## Replication protein A 32 kDa subunit A (RPA2A) in Arabidopsis thaliana [Q9ZQ19]

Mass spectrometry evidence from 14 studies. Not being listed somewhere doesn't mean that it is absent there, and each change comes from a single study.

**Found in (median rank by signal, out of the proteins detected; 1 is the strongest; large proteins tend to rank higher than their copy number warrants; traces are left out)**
* mature pollen — #1700 of 3700 (1 study)
* cultured cells — #2300 of 5100 (2 studies, 1600 to 3100)
* seedling — #3200 of 6100 (3 studies, 2600 to 3300)
* root — #3800 of 7100 (4 studies, 2800 to 5300)
* whole plant — #4500 of 7700 (2 studies, 2500 to 6400)

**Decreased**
* gun1-101 clpc1 double mutant (20 days) vs wild type (11 days), in seedlings of Arabidopsis thaliana Col-0: 7.9× (n=3)

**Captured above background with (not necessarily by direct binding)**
* AtGRP7 RNA-bait pull-down vs empty beads, in pull-downs with beads from nucleoplasmic protein extract of Arabidopsis thaliana: 3.4× (n=4)